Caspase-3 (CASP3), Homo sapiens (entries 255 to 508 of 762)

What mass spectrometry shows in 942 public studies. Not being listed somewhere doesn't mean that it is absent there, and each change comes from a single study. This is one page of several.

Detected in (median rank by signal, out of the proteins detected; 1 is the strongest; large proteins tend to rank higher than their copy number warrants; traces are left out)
- organotypic epidermis | no. 2100 of 6700 (1 study)
- Patu-T cells | no. 1400 of 2800 (1 study)
- HEL92.1.7 cells | no. 2000 of 5800 (1 study)
- cortical plate | no. 1300 of 2600 (1 study)
- NBL-S cells | no. 1600 of 3900 (1 study)
- HT-29 cells | no. 2500 of 9100 (3 studies, 2100 to 3100)
- myotubes | no. 1600 of 3700 (2 studies, 1500 to 1600)
- OCI-AML2 cells | no. 1900 of 5200 (2 studies, 1500 to 2300)
- medulloblastoma | no. 2300 of 7700 (2 studies, 1900 to 2700)
- bronchial epithelial cells (Homo sapiens with Severe acute respiratory syndrome-related coronavirus) | no. 1900 of 5400 (1 study)
- Kasumi-1 cells | no. 1700 of 4500 (3 studies, 1500 to 2000)
- cancer cell lines | no. 2200 of 6900 (2 studies, 1100 to 3200)
- monocyte-derived macrophages | no. 2000 of 5700 (7 studies, 670 to 4300)
- iPSC-derived cardiac cells | no. 2200 of 6800 (1 study)
- C1R cells | no. 1200 of 2200 (1 study)
- HPNE cells | no. 1900 of 4900 (1 study)
- iPSC-derived astrocytes (Homo sapiens with JC polyomavirus) | no. 2300 of 7600 (1 study)
- Flp-In 293 cells | no. 2300 of 7700 (1 study)
- JJN-3 cells | no. 2400 of 8400 (1 study)
- Merkel cell carcinoma xenograft tumor (Homo sapiens with Mus musculus) | no. 2700 of 11000 (1 study)
- SUP-T1 cells | no. 1400 of 2700 (2 studies)
- BeWo b30 cells | no. 1700 of 4000 (1 study)
- NCI-H660 cells | no. 2600 of 9500 (1 study)
- KURAMOCHI cells | no. 1900 of 5100 (1 study)
- iPS cells | no. 1800 of 4300 (3 studies, 1100 to 1800)
- MCF10A cells | no. 2000 of 5600 (7 studies, 1200 to 3400)
- NALM-6 cells | no. 2400 of 8100 (1 study)
- peripheral blood AML blasts | no. 2000 of 5500 (1 study)
- MDA-MB-415 cells | no. 1700 of 4000 (1 study)
- renal proximal tubular epithelial cells | no. 2400 of 7500 (1 study)
- Huh7 cells | no. 2400 of 7900 (6 studies, 1700 to 4100)
- SK-N-BE(2) cells | no. 2200 of 6600 (2 studies, 1400 to 3000)
- chronic lymphocytic leukemia cells | no. 1700 of 3800 (3 studies, 1700 to 2200)
- NCI-H292 cells | no. 2100 of 6000 (1 study)
- colon | no. 1800 of 4400 (6 studies, 1200 to 2500)
- neural stem cell spheroids | no. 1400 of 2600 (1 study)
- A375 cells | no. 2100 of 6000 (13 studies, middle half 1900 to 2700)
- skeletal muscle | no. 1600 of 3500 (2 studies, 580 to 2700)
- iPSC-derived cortical neurons | no. 2000 of 5500 (2 studies, 1200 to 2800)
- bone marrow reticulocytes | no. 1100 of 1700 (1 study)
- OVSAHO cells | no. 1900 of 5000 (1 study)
- pancreatic stellate cells | no. 1800 of 4200 (1 study)
- Caki-2 cells | no. 1600 of 3300 (1 study)
- HCC1937 cells | no. 1800 of 4100 (1 study)
- SW1463 cells | no. 2600 of 8600 (1 study)
- embryoid bodies | no. 2400 of 7200 (1 study)
- T24 cells | no. 2400 of 7700 (2 studies, 1700 to 3200)
- monocyte-derived dendritic cells | no. 1300 of 2100 (1 study)
- HT-1080 cells | no. 2000 of 5000 (5 studies, 1200 to 3000)
- HCT-15 cells | no. 2100 of 5900 (2 studies, 1400 to 2800)
- coronary artery smooth muscle cells | no. 1700 of 3600 (2 studies, 1600 to 1800)
- tonsil | no. 2000 of 5000 (1 study)
- OE33 cells | no. 1700 of 3700 (1 study)
- skin | no. 2000 of 5200 (3 studies, 1200 to 3100)
- osteoblasts | no. 2400 of 7100 (1 study)
- OCI-AML3 cells | no. 1800 of 4300 (3 studies, 1300 to 2100)
- BJ-5ta cells | no. 2200 of 6400 (1 study)
- KM12L4a cells | no. 2100 of 5600 (1 study)
- neuroepithelial stem cells | no. 1600 of 3200 (1 study)
- LNCaP-abl cells | no. 1200 of 1900 (1 study)
- KM12C cells | no. 2300 of 6800 (1 study)
- hippocampal graft (Homo sapiens with Mus musculus) | no. 2500 of 7600 (1 study)
- U2OS cells | no. 2300 of 6600 (13 studies, middle half 2100 to 3800)
- 293T cells (Homo sapiens with Severe acute respiratory syndrome coronavirus 2) | no. 2500 of 7600 (1 study)
- 293T cells | no. 2500 of 7600 (1 study)
- T-ALL cells | no. 2500 of 7500 (1 study)
- dermal lymphatic endothelial cells | no. 2000 of 4600 (1 study)
- teratoma | no. 1700 of 3400 (1 study)
- intestine | no. 1300 of 2200 (1 study)
- OCI-Ly1 cells | no. 2600 of 7900 (1 study)
- metastatic pancreatic ductal adenocarcinoma tumor | no. 2400 of 7000 (1 study)
- 786-O cells | no. 1300 of 2200 (1 study)
- 2102Ep cells | no. 1600 of 3200 (1 study)
- HBEC3-KT cells | no. 2000 of 4600 (1 study)
- OCI-AML5 cells | no. 2200 of 5900 (1 study)
- Mono-Mac-6 cells | no. 2300 of 6000 (1 study)
- imBMEP-A cells | no. 1700 of 3500 (1 study)
- IMR-32 cells | no. 1600 of 3200 (1 study)
- myoblasts | no. 1700 of 3400 (1 study)
- patient-derived glioblastoma cells | no. 1900 of 4100 (1 study)
- PC-3 cells | no. 2500 of 7500 (5 studies, 1600 to 3800)
- patient-derived tumoroids | no. 2400 of 6600 (1 study)
- myoblasts (Homo sapiens with Zika virus) | no. 1700 of 3300 (1 study)
- cancer-associated fibroblasts | no. 2400 of 6700 (2 studies, 2100 to 2700)
- MM6 cells | no. 2300 of 5900 (1 study)
- NT2-D1 cells | no. 2100 of 4800 (1 study)
- GP2d cells | no. 2300 of 6200 (1 study)
- RCC4 cells | no. 2400 of 6300 (1 study)
- SW48 cells | no. 1700 of 3400 (1 study)
- medulloblastoma tumor | no. 2700 of 8300 (1 study)
- U-87 MG cells | no. 2600 of 7400 (3 studies, 1400 to 3800)
- BT-20 cells | no. 2300 of 6000 (2 studies, 1600 to 3100)
- synovial fibroblasts | no. 1900 of 4100 (2 studies, 1400 to 2500)
- liver sinusoidal endothelial cells | no. 2500 of 6800 (1 study)
- HEK293T cells | no. 2400 of 6300 (28 studies, middle half 1800 to 2800)
- MRC-5 cells | no. 2100 of 4700 (2 studies, 1100 to 3000)
- cultured cancer cells | no. 2800 of 8300 (1 study)
- fibroblasts | no. 2100 of 4700 (5 studies, 1600 to 4200)
- MFM223 and MDA-MB-231 cells | no. 2500 of 6900 (1 study)
- ACHN cells | no. 1800 of 3400 (1 study)
- olfactory neuroepithelial cells | no. 1700 of 2900 (1 study)
- LS174T cells | no. 2100 of 4700 (2 studies, 1700 to 2600)
- pancreatic β-like cell spheroids | no. 1500 of 2400 (1 study)
- EBC-1 cells | no. 2200 of 5000 (2 studies, 1900 to 2500)
- prostate cancer organoids | no. 2600 of 7100 (1 study)
- HepAD38 cells | no. 2000 of 4400 (1 study)
- ABC-1 cells | no. 1800 of 3300 (1 study)
- LN-229 cells | no. 1700 of 2900 (1 study)
- SK-N-SH cells (Homo sapiens with Severe acute respiratory syndrome coronavirus 2) | no. 2100 of 4600 (1 study)
- left ventricle | no. 2500 of 6700 (2 studies, 1900 to 3200)
- dental pulp stem cells | no. 2000 of 4400 (1 study)
- acute myeloid leukemia cells | no. 2000 of 4300 (1 study)
- colon mucosa | no. 2000 of 4200 (3 studies, 1800 to 2300)
- lung tumor | no. 2500 of 6600 (3 studies, 2200 to 3000)
- cortical organoids | no. 2200 of 4900 (4 studies, 1300 to 2500)
- THP-1 cells | no. 2400 of 6100 (10 studies, middle half 1800 to 2700)
- esophageal epithelium | no. 1600 of 2500 (1 study)
- NCI-H929 cells | no. 2900 of 8500 (1 study)
- JHOC-5 cells | no. 2600 of 6900 (2 studies, 1400 to 3800)
- ileum | no. 1900 of 3500 (1 study)
- blood | no. 1800 of 3400 (1 study)
- HFFF-TERT fibroblasts | no. 2600 of 6900 (2 studies, 1700 to 3600)
- KGN cells | no. 2000 of 4100 (3 studies, 1600 to 2500)
- VCaP cells | no. 2500 of 6300 (2 studies, 2400 to 2700)
- jejunal enteroids | no. 2600 of 6700 (1 study)
- SK-N-SH cells (Homo sapiens with West Nile virus) | no. 1800 of 3200 (1 study)
- A673 cells | no. 2500 of 5900 (2 studies, 2300 to 2600)
- neuroblastoma cells | no. 2000 of 3800 (1 study)
- lung microvascular endothelial cells | no. 2200 of 4600 (1 study)
- H4 cells | no. 2300 of 5100 (1 study)
- cultured adipocytes | no. 2500 of 6000 (1 study)
- HK-2 cells (Homo sapiens with Severe acute respiratory syndrome coronavirus 2) | no. 2100 of 4300 (1 study)
- pancreatic ductal adenocarcinoma xenograft (Homo sapiens with Mus musculus) | no. 1700 of 2800 (1 study)
- skeletal muscle myotubes | no. 1900 of 3400 (2 studies, 1700 to 2100)
- MelJuSo cells | no. 2600 of 6700 (1 study)
- SK-N-SH cells (Homo sapiens with Japanese encephalitis virus) | no. 1800 of 3200 (1 study)
- HFFF-TERT fibroblasts (Homo sapiens with Vaccinia virus) | no. 2700 of 6900 (2 studies, 1700 to 3700)
- bone marrow mesenchymal stem cells | no. 2400 of 5500 (2 studies, 2000 to 2800)
- stratum corneum | no. 1900 of 3500 (1 study)
- BEAS-2B cells | no. 2400 of 5200 (2 studies, 1700 to 3000)
- ML-2 cells | no. 2500 of 5800 (1 study)
- exocrine pancreas parenchyma | no. 2500 of 5900 (1 study)
- breast tumor | no. 2300 of 4900 (3 studies, 780 to 3600)
- DAOY cells | no. 2500 of 5900 (2 studies, 2300 to 2800)
- epidermis of skin equivalent | no. 2000 of 3700 (1 study)
- hepatocyte-like cells | no. 1900 of 3300 (1 study)
- A549 cells (Homo sapiens with Influenza B virus) | no. 2400 of 5300 (1 study)
- HaCaT cells | no. 3000 of 8400 (3 studies, 2100 to 3200)
- UM-UC-3 cells | no. 2400 of 5200 (1 study)
- AML blasts | no. 2500 of 5800 (2 studies, 1800 to 3200)
- ECRF24 cells | no. 1900 of 3300 (1 study)
- cardiac microtissue | no. 1900 of 3300 (1 study)
- THP-1 macrophages (Homo sapiens with Vaccinia virus) | no. 2800 of 7200 (1 study)
- GAMG cells | no. 2800 of 7000 (2 studies, 2600 to 2900)
- DKFZ-BT40 cells | no. 2500 of 5600 (1 study)
- lung | no. 2800 of 7300 (4 studies, 2300 to 4400)
- A375R cells | no. 2500 of 5600 (1 study)
- osteosarcoma cells | no. 2800 of 7100 (1 study)
- N/TERT keratinocytes | no. 2300 of 4700 (1 study)
- urothelial cells | no. 2900 of 7500 (1 study)
- SK-N-BE(2) cells (Homo sapiens with Human alphaherpesvirus 3) | no. 2500 of 5600 (1 study)
- urothelial cells (Homo sapiens with BK polyomavirus) | no. 2900 of 7500 (1 study)
- limbal epithelial stem cells | no. 2200 of 4100 (1 study)
- CD4+CCR6+ T cells | no. 2400 of 5000 (1 study)
- SK-N-SH cells | no. 1900 of 3300 (1 study)
- OVCAR-8 cells | no. 2700 of 6300 (2 studies, 1900 to 3500)
- RKO cells | no. 2600 of 5900 (7 studies, 1600 to 4100)
- ovarian tumor | no. 2900 of 7300 (3 studies, 2500 to 3200)
- SNU-C5 cells (Homo sapiens with Escherichia coli) | no. 3200 of 9100 (1 study)
- bone marrow mesenchymal stromal cells | no. 2400 of 4800 (2 studies, 2300 to 2400)
- U251 cells | no. 2500 of 5400 (3 studies, 2300 to 3800)
- Capan-2 cells | no. 2400 of 4900 (1 study)
- head and neck squamous cell carcinoma tumor | no. 3300 of 9200 (1 study)
- peripheral blood mononuclear cells | no. 2700 of 6100 (4 studies, 900 to 4100)
- SUM159PT cells | no. 2600 of 5600 (5 studies, 2000 to 4200)
- meibomian gland carcinoma cells | no. 2100 of 3800 (1 study)
- HFFF2 cells | no. 2800 of 6700 (1 study)
- AC16 cells | no. 2800 of 6500 (2 studies, 1900 to 3700)
- SUIT-2 cells | no. 1700 of 2500 (1 study)
- iPSC-derived neural cells | no. 3100 of 8300 (1 study)
- Expi293F cells | no. 2000 of 3400 (1 study)
- THP-1 macrophages | no. 2600 of 5500 (7 studies, 1800 to 2700)
- regulatory T cells | no. 1900 of 3100 (1 study)
- U1 cells (Homo sapiens with Human immunodeficiency virus 1) | no. 2800 of 6400 (1 study)
- CaOV3 cells | no. 2500 of 5000 (1 study)
- HMC3 cells | no. 3100 of 8100 (2 studies, 1900 to 4300)
- CA1 region of hippocampus | no. 2500 of 5300 (1 study)
- ARPE-19 cells | no. 2800 of 6600 (2 studies, 1400 to 4300)
- exocrine pancreas | no. 2700 of 5800 (2 studies, 2400 to 2900)
- Caki-1 cells | no. 2000 of 3400 (1 study)
- MD55A3 cells | no. 3100 of 7700 (1 study)
- Burkitt lymphoma tumor | no. 2400 of 4900 (1 study)
- SIG-M5 cells | no. 2700 of 5800 (1 study)
- U937 cells | no. 2700 of 5800 (5 studies, 1800 to 4000)
- MIA PaCa-2 cells | no. 2700 of 6100 (9 studies, middle half 2400 to 3500)
- PNT1A cells | no. 2600 of 5300 (1 study)
- WaGa cells (Homo sapiens with Merkel cell polyomavirus) | no. 2300 of 4200 (1 study)
- A549 cells (Homo sapiens with Influenza A virus) | no. 3000 of 7100 (4 studies, 2500 to 5600)
- ovarian clear cell carcinoma cells | no. 2800 of 6100 (1 study)
- HaCaT cells (Homo sapiens with Human alphaherpesvirus 1) | no. 2900 of 6600 (1 study)
- SNU-C5 cells | no. 3200 of 8000 (1 study)
- iPSC-derived neuronal cells | no. 3100 of 7600 (1 study)
- Caco-2 cells | no. 2400 of 4500 (5 studies, 1500 to 4600)
- NLF cells | no. 2100 of 3600 (1 study)
- PLB-985 cells | no. 2800 of 5900 (1 study)
- A549 cells | no. 3000 of 7100 (20 studies, middle half 2700 to 3600)
- circulating osteoprogenitor cells | no. 1900 of 2900 (1 study)
- 1321N1 cells | no. 3700 of 11000 (1 study)
- C3A cells | no. 2100 of 3400 (1 study)
- SKOV3-IP1 cells | no. 2900 of 6300 (1 study)
- A-498 cells | no. 2600 of 5300 (2 studies, 2200 to 3100)
- Panc 10.05 cells | no. 2700 of 5500 (1 study)
- cytotrophoblast progenitor cells | no. 2000 of 2900 (1 study)
- high-grade glioma | no. 2200 of 3500 (2 studies, 1400 to 2900)
- pancreas | no. 2900 of 6300 (2 studies, 2800 to 3000)
- MDA-MB-231-LM2 cells | no. 2800 of 5600 (1 study)
- LNCaP cells | no. 3000 of 6400 (4 studies, 2300 to 3500)
- C-28/I2 cells | no. 2300 of 3800 (1 study)
- IMR-90 cells | no. 3200 of 7500 (1 study)
- HFFF2 cells (Homo sapiens with Human betaherpesvirus 5) | no. 3100 of 6800 (1 study)
- VL-17A cells | no. 2900 of 6100 (1 study)
- giant cell tumor of bone cells | no. 3100 of 7000 (1 study)
- SCC61 cells | no. 2100 of 3300 (1 study)
- primary hepatocytes | no. 2700 of 5400 (2 studies, 2400 to 3100)
- HUVEC-CS cells | no. 2900 of 5900 (1 study)
- MKL-1 cells (Homo sapiens with Merkel cell polyomavirus) | no. 2300 of 3900 (1 study)
- RC-K8 cells | no. 3300 of 7800 (1 study)
- A549 cells (Homo sapiens with Human adenovirus C serotype 5) | no. 2800 of 5600 (1 study)
- bone marrow mesenchymal progenitor cells | no. 2200 of 3500 (1 study)
- nasal mucosa | no. 2400 of 4000 (1 study)
- 22Rv1 cells | no. 2700 of 5200 (5 studies, 1000 to 3300)
- glioblastoma stem cells | no. 2200 of 3400 (1 study)
- 1BR3-hTERT cells | no. 3300 of 7400 (1 study)
- MRC-5 cells (Homo sapiens with Simian adenovirus Y25 with Severe acute respiratory syndrome coronavirus 2) | no. 2900 of 5900 (1 study)
- SQ20B cells | no. 2200 of 3200 (1 study)
- HFF-1 cells (Homo sapiens with Human betaherpesvirus 5) | no. 2700 of 5100 (1 study)
- HPAF-II cells | no. 2700 of 4900 (1 study)
- hepatic stellate cells | no. 3100 of 6400 (1 study)
- PSN1 cells | no. 3600 of 8900 (1 study)
- WM239A cells | no. 3300 of 7200 (1 study)
- valve interstitial cells | no. 3400 of 7600 (1 study)
- LM2 cells | no. 3300 of 7400 (1 study)
- tumor pericytes | no. 2900 of 5600 (1 study)
- QH cells | no. 2300 of 3500 (1 study)
- pancreatic tumor | no. 3600 of 8200 (2 studies, 2300 to 4900)
- induced hepatocytes | no. 3000 of 5900 (1 study)
- HL-60 cells | no. 2900 of 5500 (4 studies, 1100 to 3400)
- 3D bone model | no. 2300 of 3300 (1 study)
- soleus muscle | no. 2400 of 3600 (1 study)
- lung adenocarcinoma cells | no. 3400 of 7100 (2 studies, 3300 to 3400)
- stem cell-derived cerebral organoids | no. 3000 of 5600 (1 study)
- LM3 cells | no. 2900 of 5300 (1 study)
- SK-HEP-1 cells | no. 2400 of 3600 (1 study)
- DKFZ-BT66 cells | no. 3000 of 5700 (1 study)